Title: PP_0153 YjiS-like domain-containing protein in Pseudomonas putida

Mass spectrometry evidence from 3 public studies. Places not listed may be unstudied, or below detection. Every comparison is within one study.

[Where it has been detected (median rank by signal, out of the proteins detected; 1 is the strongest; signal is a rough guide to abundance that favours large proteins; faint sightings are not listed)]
- cultured cells	no. 1300 of 2300 (2 studies, 1200 to 1300)

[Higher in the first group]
- 0.2 mM NaF vs no NaF in crcB deletion, in Pseudomonas putida KT2440 cells in early exponential growth: 1.7-fold (n=3)

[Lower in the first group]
- isoprenol vs no isoprenol, in Pseudomonas putida KT2440 strain HGL0640 cultured in M9 glucose medium: 2.9-fold (n=3)
- 0.5 uM PQQ vs DMSO, start-phase culture, in Pseudomonas putida KT2440 cells: 2.1-fold (n=4)
- 50 uM PQQ vs DMSO, start-phase culture, in Pseudomonas putida KT2440 cells: 2.1-fold (n=4)